# Non-specific serine/threonine protein kinase (PAK2) in Bos taurus [A0A3Q1M0G8]

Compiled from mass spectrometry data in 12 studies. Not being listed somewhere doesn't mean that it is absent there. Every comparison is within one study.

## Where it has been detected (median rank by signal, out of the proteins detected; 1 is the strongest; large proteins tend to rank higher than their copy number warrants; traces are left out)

arcuate nucleus: no. 460 of 4300 (1 study)
MDBK cells (Bos taurus with Caprine alphaherpesvirus 1): no. 440 of 3100 (1 study)
MDBK cells: no. 450 of 3100 (1 study)
testis: no. 750 of 4400 (1 study)
rumen epithelium: no. 670 of 3000 (1 study)
kidney: no. 1000 of 5200 (1 study)
submandibular gland: no. 840 of 3100 (1 study)
anterior pituitary: no. 1000 of 3800 (1 study)
myoblasts: no. 1400 of 4800 (1 study)
granulosa cells: no. 1300 of 4100 (1 study)
corpus luteum: no. 900 of 1700 (1 study)
endometrial epithelial cells: no. 960 of 1700 (1 study)

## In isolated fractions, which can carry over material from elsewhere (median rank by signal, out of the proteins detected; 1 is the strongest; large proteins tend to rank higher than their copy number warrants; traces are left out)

lens cortex, insoluble fraction: no. 330 of 1200 (1 study)

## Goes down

conventional differentiation medium vs undifferentiated myoblasts in myoblast medium [primary bovine myoblast lines derived from skeletal muscle and expanded in culture]: 1.4× (n=2)